## JUN, Transcription factor Jun, Bos taurus

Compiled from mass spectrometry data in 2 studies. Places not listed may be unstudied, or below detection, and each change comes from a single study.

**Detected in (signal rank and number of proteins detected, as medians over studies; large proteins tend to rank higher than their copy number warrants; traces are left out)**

* MDBK cells (Bos taurus with Caprine alphaherpesvirus 1); #1300 of 3100 (1 study)
* MDBK cells; #1600 of 3100 (1 study)
* myoblasts; #2900 of 4800 (1 study)